**Trypanosoma brucei Tb927.3.2490 (hypothetical protein, conserved)**

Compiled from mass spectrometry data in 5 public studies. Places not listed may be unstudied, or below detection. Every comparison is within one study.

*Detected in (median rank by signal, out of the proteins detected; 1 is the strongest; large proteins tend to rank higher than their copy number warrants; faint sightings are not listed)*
cultured cells | #920 of 3700 (4 studies, 400 to 1100)
bloodstream form | #950 of 3900 (1 study)

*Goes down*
TbPH1/TbKifX2A RNAi induced 3 days vs non-induced [Trypanosoma brucei TbPH1/TbKifX2A RNAi cells]: 31× (n=3)

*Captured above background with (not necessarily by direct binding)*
TbPH1-BioID pull-down vs wild-type control pull-down [procyclic-form Trypanosoma brucei cells]: 82× (n=3)